== accA – Acetyl-coenzyme A carboxylase carboxyl transferase subunit alpha in Vibrio cholerae ==

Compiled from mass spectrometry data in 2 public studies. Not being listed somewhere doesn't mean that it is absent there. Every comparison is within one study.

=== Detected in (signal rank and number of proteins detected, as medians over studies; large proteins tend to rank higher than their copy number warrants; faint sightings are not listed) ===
• cultured cells  #170 of 2200 (1 study)

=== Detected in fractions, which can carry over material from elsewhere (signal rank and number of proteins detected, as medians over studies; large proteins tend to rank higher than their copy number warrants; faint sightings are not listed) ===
• cultured cells, membranes  #230 of 1700 (1 study)

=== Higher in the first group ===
• luxO and hapR double knockout vs luxO knockout [Vibrio cholerae cells]: 1.3× (n=4)

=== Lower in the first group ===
• rpoN knockout vs wild type [Vibrio cholerae cells]: 1.5× (n=4)
• luxO knockout vs wild type [Vibrio cholerae cells]: 1.4× (n=4)